Homo sapiens DCAF13 (DDB1- and CUL4-associated factor 13) [Q9NV06] (entries 1 to 213 of 641)

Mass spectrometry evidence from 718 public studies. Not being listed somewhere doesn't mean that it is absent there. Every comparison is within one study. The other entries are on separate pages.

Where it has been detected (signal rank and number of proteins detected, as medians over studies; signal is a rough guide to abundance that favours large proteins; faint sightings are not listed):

RCC4 cells	no. 550 of 6300 (1 study)
intrahepatic cholangiocarcinoma cell lines	no. 580 of 2700 (1 study)
OV231 cells	no. 990 of 7200 (1 study)
SNU-C5 cells (Homo sapiens with Escherichia coli)	no. 1100 of 9100 (1 study)
K029A cells	no. 980 of 6600 (1 study)
SNU-C5 cells	no. 1100 of 8000 (1 study)
Flp-In T-REx 293 cells	no. 1100 of 8300 (1 study)
D283 Med cells	no. 1300 of 9600 (1 study)
giant cell tumor of bone cells	no. 1100 of 7000 (1 study)
cancer cell lines	no. 1300 of 6900 (2 studies, 880 to 1600)
blastocyst	no. 1100 of 5800 (1 study)
MD55A3 cells	no. 1400 of 7700 (1 study)
1321N1 cells	no. 1700 of 11000 (1 study)
CHP-212 cells	no. 720 of 1900 (1 study)
SNU-423 cells	no. 1400 of 6600 (1 study)
osteosarcoma cells	no. 1400 of 7100 (1 study)
KYSE-270 cells	no. 1500 of 8300 (1 study)
JHOC-5 cells	no. 1400 of 6900 (2 studies, 490 to 2300)
fibroblasts (Homo sapiens with Human betaherpesvirus 5)	no. 1400 of 6900 (1 study)
HaCaT cells (Homo sapiens with Human alphaherpesvirus 1)	no. 1300 of 5800 (1 study)
cultured cancer cells	no. 1600 of 8300 (1 study)
293T cells	no. 1500 of 7600 (1 study)
293T cells (Homo sapiens with Severe acute respiratory syndrome coronavirus 2)	no. 1500 of 7600 (1 study)
LP-1 cells	no. 1600 of 8100 (1 study)
Hep3B2.1-7 cells	no. 1400 of 6600 (1 study)
OVCAR-3 cells	no. 1700 of 8700 (2 studies, 1500 to 1900)
bone marrow mesenchymal stem cells	no. 1500 of 7100 (1 study)
T2 cells	no. 1200 of 4700 (1 study)
PSN1 cells	no. 1700 of 8900 (1 study)
RKO cells	no. 1300 of 5200 (9 studies, middle half 1200 to 1500)
RC-K8 cells	no. 1600 of 7800 (1 study)
N/TERT-1 keratinocytes	no. 1600 of 6900 (1 study)
PEO1 cells	no. 1500 of 6300 (1 study)
Huh7 cells (Homo sapiens with Severe acute respiratory syndrome coronavirus 2)	no. 1700 of 7600 (1 study)
cultured breast cell line	no. 1600 of 6900 (1 study)
LS180 cells	no. 2000 of 11000 (1 study)
KBM-7 cells	no. 1700 of 7500 (1 study)
RD cells	no. 1800 of 7700 (2 studies, 1300 to 2200)
SEM cells	no. 1800 of 8100 (1 study)
MO3.13 cells	no. 1000 of 2400 (2 studies, 420 to 1600)
VL-17A cells	no. 1600 of 6100 (1 study)
HaCaT cells	no. 1900 of 8400 (3 studies, 1100 to 3300)
NALM-6 cells	no. 1900 of 8100 (1 study)
HCT116 cells	no. 1600 of 5700 (29 studies, middle half 1500 to 1900)
HAP1 cells	no. 1700 of 7100 (11 studies, middle half 1300 to 2000)
prostate cancer cells	no. 1800 of 7100 (3 studies, 490 to 2200)
K562 cells	no. 1600 of 6200 (19 studies, middle half 1400 to 2200)
SK-N-BE(2) cells (Homo sapiens with Human alphaherpesvirus 3)	no. 1600 of 5600 (1 study)
MEL202 R625G-DEG cells	no. 1900 of 7900 (1 study)
induced pluripotent stem cells	no. 1800 of 7300 (18 studies, middle half 1500 to 2100)
trophectoderm-like cells	no. 2000 of 8600 (1 study)
SU.86.86 cells	no. 1900 of 7900 (1 study)
KCNR cells	no. 2000 of 8700 (1 study)
SK-N-BE(2) cells	no. 1600 of 5600 (1 study)
MIA PaCa-2 cells	no. 1600 of 5600 (10 studies, middle half 1500 to 1700)
BT-20 cells	no. 2000 of 8100 (1 study)
naive T cells	no. 1600 of 5400 (1 study)
HEL92.1.7 cells	no. 1700 of 5800 (1 study)
A549 cells (Homo sapiens with Human adenovirus C serotype 5)	no. 1700 of 5600 (1 study)
OV81.2 cells	no. 1900 of 7200 (1 study)
ES-2 cells	no. 1600 of 4800 (1 study)
PLB-985 cells	no. 1800 of 5900 (1 study)
JeKo-1 cells	no. 1700 of 5500 (1 study)
DAOY cells	no. 2000 of 7000 (1 study)
SK-MEL-28 cells	no. 2000 of 7000 (2 studies, 1400 to 2500)
H460 cells	no. 1900 of 6500 (1 study)
RH36 cells	no. 1500 of 4300 (1 study)
urothelial cells (Homo sapiens with BK polyomavirus)	no. 2100 of 7500 (1 study)
Kasumi-1 cells	no. 1700 of 5200 (2 studies, 1300 to 2100)
SW480 cells	no. 2000 of 6700 (8 studies, middle half 1800 to 2300)
embryonic stem cells	no. 2000 of 7100 (6 studies, 820 to 3200)
SIG-M5 cells	no. 1800 of 5800 (1 study)
gastric cancer cell lines	no. 2100 of 7500 (1 study)
LUHMES cells	no. 1700 of 4700 (2 studies, 1300 to 2000)
OPM-2 cells	no. 2200 of 8100 (1 study)
HEK293 cells	no. 2000 of 6900 (35 studies, middle half 1700 to 2800)
A549-hACE2 cells (Homo sapiens with Severe acute respiratory syndrome coronavirus 2)	no. 2000 of 6700 (1 study)
HPAC cells	no. 1900 of 6100 (1 study)
HMC3 cells	no. 2200 of 8100 (2 studies, 2100 to 2300)
ERα-CALUX cells	no. 1700 of 4700 (1 study)
KMS-34 cells	no. 1700 of 4700 (1 study)
MAST109 cells	no. 2300 of 8700 (1 study)
A431 cells	no. 2200 of 8000 (2 studies, 1500 to 3000)
pancreas	no. 2000 of 6200 (1 study)
KG-1a cells	no. 1900 of 6000 (1 study)
urothelial cells	no. 2200 of 7500 (1 study)
HepG2 cells	no. 2000 of 6400 (18 studies, middle half 1400 to 2600)
HT-29 cells	no. 2100 of 7100 (6 studies, 1500 to 3000)
TIG-3 cells	no. 2100 of 6700 (1 study)
SH-SY5Y cells	no. 2200 of 7500 (12 studies, middle half 1900 to 2500)
NCI-H23 cells	no. 2000 of 6100 (2 studies, 1900 to 2000)
SUM159PT cells	no. 1900 of 5600 (5 studies, 1100 to 3300)
CD4+ T cells	no. 2200 of 7700 (2 studies, 970 to 3500)
KG-1 cells	no. 2000 of 6000 (1 study)
MCF7 and T47D cells	no. 2200 of 7400 (1 study)
iPSC-derived cardiac cells	no. 2100 of 6800 (1 study)
SK-MEL-2 cells	no. 2100 of 6600 (1 study)
U2OS cells	no. 1900 of 5200 (16 studies, middle half 1500 to 2200)
ovarian clear cell carcinoma cells	no. 2000 of 6100 (1 study)
IGROV1 cells	no. 1900 of 5200 (1 study)
A375 cells	no. 2000 of 6100 (11 studies, middle half 1700 to 2300)
pancreatic cancer cells	no. 2100 of 6300 (3 studies, 1000 to 3200)
LS1034 cells	no. 2300 of 7900 (1 study)
A549-hACE2 cells	no. 2100 of 6700 (1 study)
naive pluripotent stem cells	no. 1700 of 4300 (1 study)
HPNE cells	no. 1800 of 4900 (1 study)
neural stem cells	no. 2400 of 8400 (2 studies, 2200 to 2700)
HCCLM3 cells	no. 2000 of 5800 (1 study)
pluripotent stem cells	no. 2000 of 5600 (1 study)
UM-UC-3 cells	no. 1900 of 5200 (1 study)
H9 embryonic stem cells	no. 1800 of 4600 (1 study)
fibroblasts	no. 2200 of 7000 (4 studies, 1600 to 3200)
WM239A cells	no. 2200 of 7200 (1 study)
A673 cells	no. 2000 of 5900 (2 studies, 1400 to 2600)
SK-MEL-147 cells	no. 2400 of 8000 (1 study)
RS4;11 cells	no. 2000 of 5800 (1 study)
memory T cells	no. 2000 of 5500 (1 study)
EBC-1 cells	no. 2300 of 7100 (1 study)
low-grade serous ovarian cancer cells	no. 1600 of 3400 (1 study)
TEX cells	no. 2200 of 6800 (1 study)
AsPC-1 cells	no. 2000 of 5300 (2 studies, 1400 to 2500)
Jurkat cells	no. 2100 of 6300 (12 studies, middle half 2000 to 2500)
Huh7 cells (Homo sapiens with MERS coronavirus)	no. 2200 of 6900 (1 study)
U937 cells	no. 2100 of 5800 (5 studies, 1400 to 3300)
osteoblasts	no. 2300 of 7100 (1 study)
stem cell-derived cerebral organoids	no. 2000 of 5600 (1 study)
SW1463 cells	no. 2500 of 8600 (1 study)
1BR3-hTERT cells	no. 2300 of 7400 (1 study)
OCI-AML5 cells	no. 2100 of 5900 (1 study)
acute myeloid leukemia cells	no. 1800 of 4300 (1 study)
hESC-derived organoids	no. 2300 of 7200 (1 study)
Ewing sarcoma xenograft tumors (Homo sapiens with Mus musculus)	no. 2100 of 5600 (1 study)
A2780 cells	no. 2400 of 7300 (3 studies, 1900 to 2500)
tumor pericytes	no. 2100 of 5600 (1 study)
embryoid bodies	no. 2300 of 7200 (1 study)
SD-1 cells	no. 2100 of 5700 (1 study)
DU145 cells	no. 2200 of 6200 (2 studies)
MDA-MB-435 cells	no. 1200 of 2000 (1 study)
MOLM-13 cells	no. 2100 of 5800 (3 studies, 1500 to 2200)
Mast97 cells	no. 2600 of 8700 (1 study)
SKM-1 cells	no. 2200 of 6000 (1 study)
SW620 cells	no. 2300 of 6700 (4 studies, 1900 to 3700)
Panc-1 cells	no. 2300 of 6600 (5 studies, 1600 to 3200)
BT-549 cells	no. 2400 of 7000 (3 studies, 2300 to 3900)
OCI-Ly1 cells	no. 2500 of 7900 (1 study)
QBI-293 cells	no. 2400 of 7000 (1 study)
NIH:OVCAR-3 cells	no. 2000 of 4900 (1 study)
NCI-H1568 cells	no. 2400 of 7200 (1 study)
DLD-1 cells	no. 1800 of 4200 (8 studies, middle half 1500 to 2100)
H1792 cells	no. 1500 of 2900 (1 study)
PC-3 and PC-3M cells	no. 1500 of 2600 (1 study)
ME-1 cells	no. 2200 of 5800 (1 study)
A549 cells (Homo sapiens with Influenza A virus)	no. 2700 of 8600 (3 studies, 1700 to 3100)
HEK293T cells	no. 2100 of 5600 (33 studies, middle half 1600 to 2600)
proximal tubular epithelial cells	no. 2300 of 6400 (1 study)
EOL-1 cells	no. 2200 of 5900 (1 study)
NCI-H929 cells	no. 2700 of 8500 (1 study)
BE(2)-C cells	no. 2200 of 5400 (2 studies, 2100 to 2200)
hTERT RPE-1 cells	no. 2500 of 7100 (3 studies, 2000 to 3200)
T-ALL cells	no. 2500 of 7500 (1 study)
UT-7 cells	no. 2200 of 5900 (1 study)
ECRF24 cells	no. 1700 of 3300 (1 study)
renal proximal tubular epithelial cells	no. 2500 of 7500 (1 study)
SK-N-BE(2)-C cells	no. 2000 of 4700 (1 study)
C1R cells	no. 1400 of 2200 (1 study)
MCF10A cells	no. 2500 of 7200 (5 studies, 2000 to 3200)
U-87 MG cells	no. 2500 of 7400 (3 studies, 1300 to 2500)
iPS cells	no. 1900 of 4300 (3 studies, 1700 to 2100)
renal proximal tubular epithelial cells (Homo sapiens with BK polyomavirus)	no. 2600 of 7500 (1 study)
SF188 cells	no. 1600 of 2800 (1 study)
iPSC-derived cardiomyocytes	no. 2700 of 8600 (2 studies, 2400 to 3100)
neuroblastoma cells	no. 1800 of 3800 (1 study)
T24 cells	no. 2600 of 7700 (2 studies, 2100 to 3100)
IMR-90 cells	no. 2600 of 7500 (1 study)
HT-1080 cells	no. 2100 of 5000 (5 studies, 1900 to 2300)
HL-60 cells	no. 2200 of 5500 (4 studies, 1100 to 2500)
colorectal cancer organoids	no. 2400 of 6300 (2 studies, 2200 to 2600)
JJN-3 cells	no. 2800 of 8400 (1 study)
MRC-5 cells	no. 1800 of 3500 (1 study)
HFFF-TERT fibroblasts (Homo sapiens with Human betaherpesvirus 5)	no. 2500 of 7000 (2 studies, 1700 to 3300)
P12-ICHIKAWA cells	no. 1700 of 3300 (1 study)
SK-BR-3 cells	no. 2200 of 5600 (1 study)
fibroblasts (Homo sapiens with Murine respirovirus)	no. 2600 of 7300 (1 study)
LS174T cells	no. 2100 of 4700 (2 studies, 1900 to 2300)
breast tumor	no. 2100 of 4600 (1 study)
A549 cells	no. 2500 of 6500 (21 studies, middle half 2200 to 3000)
PC-3 cells	no. 2500 of 6900 (7 studies, 2100 to 4200)
PL-21 cells	no. 2300 of 5700 (1 study)
iPSC-derived cardiomyocyte differentiation culture	no. 2000 of 4400 (1 study)
MEG-01 cells	no. 2600 of 7300 (2 studies, 2500 to 2700)
bladder cancer cell lines	no. 2100 of 4900 (1 study)
BLM cells	no. 2700 of 7700 (1 study)
MCF-7 cells	no. 2500 of 6600 (17 studies, middle half 2000 to 3000)
mobilized peripheral blood CD34+ cells	no. 2800 of 8300 (1 study)
BJ-5ta cells	no. 2500 of 6400 (1 study)
HPAF-II cells	no. 2200 of 4900 (1 study)
umbilical vein endothelial cells	no. 2400 of 5900 (2 studies, 1700 to 3000)
colon cancer cells	no. 2400 of 6100 (1 study)
OE33 cells	no. 2300 of 5500 (1 study)
OCI-AML2 cells	no. 2300 of 5200 (2 studies, 2000 to 2500)
MV4-11 cells	no. 2600 of 6700 (5 studies, 1900 to 4000)
ACHN cells	no. 1800 of 3400 (1 study)
H441 cells	no. 2700 of 7600 (3 studies, 1700 to 3500)
MDA-MB-231 cells	no. 2300 of 5700 (21 studies, middle half 2100 to 3300)
HSC-6 cells	no. 1800 of 3200 (1 study)
451Lu cells	no. 2000 of 4000 (1 study)
NB1 cells	no. 2900 of 8300 (2 studies, 2700 to 3000)
KM12 cells	no. 2300 of 5500 (2 studies, 2000 to 2700)
OKF6/TERT1 cells	no. 2000 of 4100 (1 study)
glioblastoma cells	no. 2700 of 7200 (1 study)
LPS141 cells	no. 2600 of 6600 (1 study)
OMM2.3 cells	no. 1800 of 3300 (1 study)
THP-1 cells	no. 2500 of 6000 (11 studies, middle half 2200 to 2800)